== PA4058 Lipoprotein in Pseudomonas aeruginosa ==

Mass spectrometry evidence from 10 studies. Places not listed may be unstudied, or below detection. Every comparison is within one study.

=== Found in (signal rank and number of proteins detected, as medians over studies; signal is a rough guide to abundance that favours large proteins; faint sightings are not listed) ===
  cultured cells (Pseudomonas aeruginosa with Pseudomonas phage WCHPA-P1): no. 840 of 3400 (1 study)
  cultured cells: no. 1400 of 3300 (6 studies, 670 to 1800)
  cultured cells (Pseudomonas aeruginosa with Pseudomonas phage phiKZ): no. 1900 of 2700 (1 study)

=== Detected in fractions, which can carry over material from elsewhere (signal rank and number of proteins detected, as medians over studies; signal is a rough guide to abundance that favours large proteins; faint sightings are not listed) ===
  cultured cells, membranes: no. 100 of 430 (1 study)
  cultured cells, extracellular vesicles: no. 230 of 1500 (2 studies, 170 to 280)

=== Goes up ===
  Pseudomonas aeruginosa clinical isolate LESB58 grown in cation-adjusted Mueller-Hinton broth | carbenicillin (4 h) vs untreated 4 h control | 1.6x (n=4)

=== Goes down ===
  Pseudomonas aeruginosa cultured in LB medium to early stationary phase | oxaborole-resistant mutant 5 vs wild type | 2x (n=4)
  Pseudomonas aeruginosa cultured in LB medium to early stationary phase | oxaborole-resistant mutant 7 vs wild type | 1.6x (n=4)